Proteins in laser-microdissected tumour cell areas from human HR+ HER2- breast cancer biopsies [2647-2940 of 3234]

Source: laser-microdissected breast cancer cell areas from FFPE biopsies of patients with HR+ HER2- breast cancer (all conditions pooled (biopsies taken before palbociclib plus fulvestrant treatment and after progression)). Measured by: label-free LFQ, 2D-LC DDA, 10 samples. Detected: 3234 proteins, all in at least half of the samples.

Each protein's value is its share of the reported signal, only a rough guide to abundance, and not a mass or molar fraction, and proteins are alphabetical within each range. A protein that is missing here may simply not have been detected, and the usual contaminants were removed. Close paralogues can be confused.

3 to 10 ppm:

| gene | name |
| --- | --- |
| ABCC1 | Multidrug resistance-associated protein 1 |
| ABHD16A | Phosphatidylserine lipase ABHD16A |
| ACBD5 | Acyl-CoA-binding domain-containing protein 5 |
| AFDN | Afadin |
| AGO2 | Protein argonaute-2 |
| AKAP8L | A-kinase anchor protein 8-like |
| AKT1 | RAC-alpha serine/threonine-protein kinase |
| ALDH1A3 | Retinaldehyde dehydrogenase 3 |
| ANKLE2 | Ankyrin repeat and LEM domain-containing protein 2 |
| ANKRD17 | Ankyrin repeat domain-containing protein 17 |
| ANKS1A | Ankyrin repeat and SAM domain-containing protein 1A |
| ANXA9 | Annexin A9 |
| APIP | Methylthioribulose-1-phosphate dehydratase |
| APOA2 | Apolipoprotein A-II |
| ARAP1 | Arf-GAP with Rho-GAP domain, ANK repeat and PH domain-containing protein 1 |
| ARHGAP18 | Rho GTPase-activating protein 18 |
| ARHGEF12 | Rho guanine nucleotide exchange factor 12 |
| ARHGEF7 | Rho guanine nucleotide exchange factor 7 |
| ARMC1 | Armadillo repeat-containing protein 1 |
| ASMTL | Probable bifunctional dTTP/UTP pyrophosphatase/methyltransferase protein |
| ATE1 | Arginyl-tRNA--protein transferase 1 |
| ATP6V0A4 | V-type proton ATPase 116 kDa subunit a 4 |
| BMS1 | Ribosome biogenesis protein BMS1 homolog |
| BPIFB1 | BPI fold-containing family B member 1 |
| BRCC3 | Lys-63-specific deubiquitinase BRCC36 |
| C5 | Complement C5 |
| C8A | Complement component C8 alpha chain |
| C8B | Complement component C8 beta chain |
| CAMSAP3 | Calmodulin-regulated spectrin-associated protein 3 |
| CARMIL1 | F-actin-uncapping protein LRRC16A |
| CBFB | Core-binding factor subunit beta |
| CBR4 | 3-oxoacyl-[acyl-carrier-protein] reductase |
| CD163 | Scavenger receptor cysteine-rich type 1 protein M130 |
| CDC42EP4 | Cdc42 effector protein 4 |
| CENPC | Centromere protein C |
| CLEC3B | Tetranectin |
| CMTR1 | Cap-specific mRNA (nucleoside-2'-O-)-methyltransferase 1 |
| CNN1 | Calponin-1 |
| CNNM4 | Metal transporter CNNM4 |
| CNOT2 | CCR4-NOT transcription complex subunit 2 |
| CNPY3 | Protein canopy homolog 3 |
| COA4 | Cytochrome c oxidase assembly factor 4 homolog, mitochondrial |
| COG1 | Conserved oligomeric Golgi complex subunit 1 |
| COG2 | Conserved oligomeric Golgi complex subunit 2 |
| COPS3 | COP9 signalosome complex subunit 3 |
| CSTF3 | Cleavage stimulation factor subunit 3 |
| CTR9 | RNA polymerase-associated protein CTR9 homolog |
| CUL4B | Cullin-4B |
| CUL5 | Cullin-5 |
| CYBC1 | Cytochrome b-245 chaperone 1 |
| CYP20A1 | Cytochrome P450 20A1 |
| CYTH1 | Cytohesin-1 |
| DAB2 | Disabled homolog 2 |
| DBT | Lipoamide acyltransferase component of branched-chain alpha-keto acid dehydrogenase complex, mitochondrial |
| DCK | Deoxycytidine kinase |
| DDX24 | ATP-dependent RNA helicase DDX24 |
| DDX54 | ATP-dependent RNA helicase DDX54 |
| DDX60 | Probable ATP-dependent RNA helicase DDX60 |
| DERA | Deoxyribose-phosphate aldolase |
| DOCK7 | Dedicator of cytokinesis protein 7 |
| DOHH | Deoxyhypusine hydroxylase |
| DRG2 | Developmentally-regulated GTP-binding protein 2 |
| ECE1 | Endothelin-converting enzyme 1 |
| ELP1 | Elongator complex protein 1 |
| ENPP1 | Ectonucleotide pyrophosphatase/phosphodiesterase family member 1 |
| ENTPD1 | Ectonucleoside triphosphate diphosphohydrolase 1 |
| EPS8L1 | Epidermal growth factor receptor kinase substrate 8-like protein 1 |
| EXOC5 | Exocyst complex component 5 |
| EXOSC10 | Exosome complex component 10 |
| EXOSC9 | Exosome complex component RRP45 |
| F13A1 | Coagulation factor XIII A chain |
| FAM114A1 | Protein NOXP20 |
| FAM91A1 | Protein FAM91A1 |
| FDFT1 | Squalene synthase |
| FLAD1 | FAD synthase |
| FLNC | Filamin-C |
| FOXK1 | Forkhead box protein K1 |
| GALNT7 | N-acetylgalactosaminyltransferase 7 |
| GATD1 | Glutamine amidotransferase-like class 1 domain-containing protein 1 |
| GGA2 | ADP-ribosylation factor-binding protein GGA2 |
| GGPS1 | Geranylgeranyl pyrophosphate synthase |
| GNPAT | Dihydroxyacetone phosphate acyltransferase |
| GOLPH3L | Golgi phosphoprotein 3-like |
| GRN | Progranulin |
| GSTA2/GSTA1 | Glutathione S-transferase A2 |
| GSTM1 | Glutathione S-transferase Mu 1 |
| GSTZ1 | Maleylacetoacetate isomerase |
| GTF3C4 | General transcription factor 3C polypeptide 4 |
| GTPBP1 | GTP-binding protein 1 |
| GUK1 | Guanylate kinase |
| HARS2 | Histidine--tRNA ligase, mitochondrial |
| HBS1L | HBS1-like protein |
| HIP1 | Huntingtin-interacting protein 1 |
| HLA-DQB1 | HLA class II histocompatibility antigen, DQ beta 1 chain |
| HMG20A | High mobility group protein 20A |
| HMOX1 | Heme oxygenase 1 |
| HTRA2 | Serine protease HTRA2, mitochondrial |
| IFIT1 | Antiviral innate immune response effector IFIT1 |
| IFIT5 | Interferon-induced protein with tetratricopeptide repeats 5 |
| IFT25 | Intraflagellar transport protein 25 homolog |
| IGFBP2 | Insulin-like growth factor-binding protein 2 |
| IGHV3-15/IGHV3-72/IGHV3-73 | Immunoglobulin heavy variable 3-15 |
| IGHV3-7/IGHV3-21/IGHV3-48/… | Immunoglobulin heavy variable 3-7 |
| IGSF8 | Immunoglobulin superfamily member 8 |
| IMPA2 | Inositol monophosphatase 2 |
| IQSEC1 | IQ motif and SEC7 domain-containing protein 1 |
| IRF2BP1 | Interferon regulatory factor 2-binding protein 1 |
| ITGA2 | Integrin alpha-2 |
| ITGAM | Integrin alpha-M |
| ITGB4 | Integrin beta-4 |
| ITPR3 | Inositol 1,4,5-trisphosphate-gated calcium channel ITPR3 |
| IWS1 | Protein IWS1 homolog |
| KIF21A | Kinesin-like protein KIF21A |
| KLC4 | Kinesin light chain 4 |
| KRI1 | Protein KRI1 homolog |
| KYAT3 | Kynurenine--oxoglutarate transaminase 3 |
| LACTB | Serine beta-lactamase-like protein LACTB, mitochondrial |
| LARP4B | La-related protein 4B |
| LARP7 | La-related protein 7 |
| LBR | Delta(14)-sterol reductase LBR |
| LGALS8 | Galectin-8 |
| LOXHD1 | Lipoxygenase homology domain-containing protein 1 |
| LPCAT3 | Lysophospholipid acyltransferase 5 |
| LRATD2 | Protein LRATD2 |
| LSM12 | Protein LSM12 |
| LYAR | Cell growth-regulating nucleolar protein |
| LZIC | Protein LZIC |
| MAN2B1 | Lysosomal alpha-mannosidase |
| MAP2K4 | Dual specificity mitogen-activated protein kinase kinase 4 |
| MAPK14 | Mitogen-activated protein kinase 14 |
| MAPRE3 | Microtubule-associated protein RP/EB family member 3 |
| MCCC1 | Methylcrotonoyl-CoA carboxylase subunit alpha, mitochondrial |
| MCFD2 | Multiple coagulation factor deficiency protein 2 |
| MCMBP | Mini-chromosome maintenance complex-binding protein |
| METTL13 | eEF1A lysine and N-terminal methyltransferase |
| MFSD10 | Major facilitator superfamily domain-containing protein 10 |
| MIEN1 | Migration and invasion enhancer 1 |
| MIPEP | Mitochondrial intermediate peptidase |
| MMS19 | MMS19 nucleotide excision repair protein homolog |
| MMTAG2 | Multiple myeloma tumor-associated protein 2 |
| MRPL42 | Large ribosomal subunit protein mL42 |
| MRPL50 | Large ribosomal subunit protein mL50 |
| MRPS10 | Small ribosomal subunit protein uS10m |
| MRPS18A | Large ribosomal subunit protein mL66 |
| MRPS34 | Small ribosomal subunit protein mS34 |
| MRPS35 | Small ribosomal subunit protein mS35 |
| MTHFD2 | Bifunctional methylenetetrahydrofolate dehydrogenase/cyclohydrolase, mitochondrial |
| MTX1 | Metaxin-1 |
| MYCBP | c-Myc-binding protein |
| NAGA | Alpha-N-acetylgalactosaminidase |
| NAPG | Gamma-soluble NSF attachment protein |
| NBN | Nibrin |
| NCF1C/NCF1/NCF1B | Putative neutrophil cytosol factor 1C |
| NDUFA7 | NADH dehydrogenase [ubiquinone] 1 alpha subcomplex subunit 7 |
| NECAP2 | Adaptin ear-binding coat-associated protein 2 |
| NEK7 | Serine/threonine-protein kinase Nek7 |
| NFKB1 | Nuclear factor NF-kappa-B p105 subunit |
| NMD3 | 60S ribosomal export protein NMD3 |
| NOP14 | Nucleolar protein 14 |
| NPNT | Nephronectin |
| NUDCD3 | NudC domain-containing protein 3 |
| NUDT16 | U8 snoRNA-decapping enzyme |
| NUFIP2 | FMR1-interacting protein NUFIP2 |
| NUP153 | Nuclear pore complex protein Nup153 |
| OSBPL9 | Oxysterol-binding protein-related protein 9 |
| P4HA2 | Prolyl 4-hydroxylase subunit alpha-2 |
| PADI2 | Protein-arginine deiminase type-2 |
| PAIP2 | Polyadenylate-binding protein-interacting protein 2 |
| PAPOLA/PAPOLB | Poly(A) polymerase alpha |
| PARP10 | Protein mono-ADP-ribosyltransferase PARP10 |
| PDIA5 | Protein disulfide-isomerase A5 |
| PDS5B | Sister chromatid cohesion protein PDS5 homolog B |
| PFKFB2 | 6-phosphofructo-2-kinase/fructose-2,6-bisphosphatase 2 |
| PGGT1B | Geranylgeranyl transferase type-1 subunit beta |
| PHACTR4 | Phosphatase and actin regulator 4 |
| PHF5A | PHD finger-like domain-containing protein 5A |
| PHIP | PH-interacting protein |
| PHLDB1 | Pleckstrin homology-like domain family B member 1 |
| PI4K2A | Phosphatidylinositol 4-kinase type 2-alpha |
| PIGK | GPI-anchor transamidase |
| PIP4K2A | Phosphatidylinositol 5-phosphate 4-kinase type-2 alpha |
| PLBD2 | Putative phospholipase B-like 2 |
| PLCH1/PLCD1 | 1-phosphatidylinositol 4,5-bisphosphate phosphodiesterase eta-1 |
| PLXDC2 | Plexin domain-containing protein 2 |
| PNKD | Probable thioesterase PNKD |
| POFUT1 | GDP-fucose protein O-fucosyltransferase 1 |
| POGZ | Pogo transposable element with ZNF domain |
| POLD1 | DNA polymerase delta catalytic subunit |
| POLD2 | DNA polymerase delta subunit 2 |
| POLR2D | DNA-directed RNA polymerase II subunit RPB4 |
| POU2F1 | POU domain, class 2, transcription factor 1 |
| PPID | Peptidyl-prolyl cis-trans isomerase D |
| PPIL3 | Peptidyl-prolyl cis-trans isomerase-like 3 |
| PPOX | Protoporphyrinogen oxidase |
| PPP4R3A | Serine/threonine-protein phosphatase 4 regulatory subunit 3A |
| PQBP1 | Polyglutamine-binding protein 1 |
| PROS1 | Vitamin K-dependent protein S |
| PRUNE1 | Exopolyphosphatase PRUNE1 |
| PTPRC | Receptor-type tyrosine-protein phosphatase C |
| PUS7 | Pseudouridylate synthase 7 homolog |
| RAB22A/RAB31 | Ras-related protein Rab-22A |
| RAB35 | Ras-related protein Rab-35 |
| RAB38/RAB29/RAB32 | Ras-related protein Rab-38 |
| RABGGTA | Geranylgeranyl transferase type-2 subunit alpha |
| RABGGTB | Geranylgeranyl transferase type-2 subunit beta |
| RAI14 | Ankycorbin |
| RARRES2 | Retinoic acid receptor responder protein 2 |
| RASA1 | Ras GTPase-activating protein 1 |
| RBBP9 | Serine hydrolase RBBP9 |
| RBM22 | Pre-mRNA-splicing factor RBM22 |
| RBM27 | RNA-binding protein 27 |
| RBM28 | RNA-binding protein 28 |
| RBM5 | RNA-binding protein 5 |
| RCOR1 | REST corepressor 1 |
| RELCH | RAB11-binding protein RELCH |
| REXO2 | Oligoribonuclease, mitochondrial |
| RFTN1 | Raftlin |
| RNASET2 | Ribonuclease T2 |
| RPL7L1 | Ribosomal protein uL30-like |
| RPS6KA1/RPS6KA2 | Ribosomal protein S6 kinase alpha-1 |
| RPTOR | Regulatory-associated protein of mTOR |
| RRM2B | Ribonucleoside-diphosphate reductase subunit M2 B |
| RRS1 | Ribosome biogenesis regulatory protein homolog |
| RTN1 | Reticulon-1 |
| SCGN | Secretagogin |
| SDAD1 | Protein SDA1 homolog |
| SEC24D | Protein transport protein Sec24D |
| SELENOO | Protein adenylyltransferase SelO, mitochondrial |
| SETD3 | Actin-histidine N-methyltransferase |
| SH3BP1 | SH3 domain-binding protein 1 |
| SHPK | Sedoheptulokinase |
| SIGIRR | Single Ig IL-1-related receptor |
| SIN3A | Paired amphipathic helix protein Sin3a |
| SLC16A3 | Monocarboxylate transporter 4 |
| SLC30A9 | Proton-coupled zinc antiporter SLC30A9, mitochondrial |
| SLC35B2 | Adenosine 3'-phospho 5'-phosphosulfate transporter 1 |
| SMAD9/SMAD3/SMAD1/… | Mothers against decapentaplegic homolog 9 |
| SMARCA1 | SWI/SNF-related matrix-associated actin-dependent regulator of chromatin subfamily A member 1 |
| SMARCC1 | SWI/SNF complex subunit SMARCC1 |
| SMC4 | Structural maintenance of chromosomes protein 4 |
| SMYD5 | Protein-lysine N-trimethyltransferase SMYD5 |
| SNAPIN | SNARE-associated protein Snapin |
| SNF8 | Vacuolar-sorting protein SNF8 |
| SNX8 | Sorting nexin-8 |
| SPECC1L | Cytospin-A |
| SPINT2 | Kunitz-type protease inhibitor 2 |
| SRC | Proto-oncogene tyrosine-protein kinase Src |
| STK10 | Serine/threonine-protein kinase 10 |
| STK39 | STE20/SPS1-related proline-alanine-rich protein kinase |
| STX6 | Syntaxin-6 |
| STXBP3 | Syntaxin-binding protein 3 |
| SULT2B1 | Sulfotransferase 2B1 |
| SVIL | Supervillin |
| SYNPO | Synaptopodin |
| SYNPO2 | Synaptopodin-2 |
| TBC1D9B | TBC1 domain family member 9B |
| TBK1 | Serine/threonine-protein kinase TBK1 |
| TCEAL4 | Transcription elongation factor A protein-like 4 |
| TFF3 | Trefoil factor 3 |
| THOC3 | THO complex subunit 3 |
| THOP1 | Thimet oligopeptidase |
| TIMM8B | Mitochondrial import inner membrane translocase subunit Tim8 B |
| TINAGL1 | Tubulointerstitial nephritis antigen-like |
| TK1 | Thymidine kinase, cytosolic |
| TM9SF1 | Transmembrane 9 superfamily member 1 |
| TMEM65 | Transmembrane protein 65 |
| TMX4 | Thioredoxin-related transmembrane protein 4 |
| TPMT | Thiopurine S-methyltransferase |
| TPP2 | Tripeptidyl-peptidase 2 |
| TPPP3 | Tubulin polymerization-promoting protein family member 3 |
| TRIM56 | E3 ubiquitin-protein ligase TRIM56 |
| TRNT1 | CCA tRNA nucleotidyltransferase 1, mitochondrial |
| UAP1L1 | UDP-N-acetylhexosamine pyrophosphorylase-like protein 1 |
| UBA5 | Ubiquitin-like modifier-activating enzyme 5 |
| UBR5 | E3 ubiquitin-protein ligase UBR5 |
| UBXN7 | UBX domain-containing protein 7 |
| UROD | Uroporphyrinogen decarboxylase |
| USP15 | Ubiquitin carboxyl-terminal hydrolase 15 |
| UTP14A | U3 small nucleolar RNA-associated protein 14 homolog A |
| UTP3 | Something about silencing protein 10 |
| VIRMA | Protein virilizer homolog |
| VKORC1L1 | Vitamin K epoxide reductase complex subunit 1-like protein 1 |
| VRK1 | Serine/threonine-protein kinase VRK1 |
| WASHC4 | WASH complex subunit 4 |
| WDFY3 | WD repeat and FYVE domain-containing protein 3 |
| WDR11 | WD repeat-containing protein 11 |
| WDR33 | pre-mRNA 3' end processing protein WDR33 |
| WDR82 | WD repeat-containing protein 82 |
| WRNIP1 | ATPase WRNIP1 |
| XPO7 | Exportin-7 |
| ZC3H18 | Zinc finger CCCH domain-containing protein 18 |
| ZFPL1 | Zinc finger protein-like 1 |
| ZFYVE19 | Abscission/NoCut checkpoint regulator |
| ZNF512 | Zinc finger protein 512 |